**Sus scrofa Neurochondrin (NCDN)**

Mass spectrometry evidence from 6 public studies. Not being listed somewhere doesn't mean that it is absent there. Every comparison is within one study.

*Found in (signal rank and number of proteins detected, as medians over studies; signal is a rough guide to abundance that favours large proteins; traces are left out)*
* caudate nucleus | rank 89 of 5100 (1 study)
* cerebral cortex | rank 190 of 4600 (1 study)
* jejunum | rank 770 of 3500 (1 study)
* endometrium | rank 2900 of 5100 (1 study)
* pituitary gland | rank 3400 of 6400 (1 study)
* pancreas | rank 4500 of 6900 (1 study)
* pancreatic ductal organoids | rank 5300 of 8300 (1 study)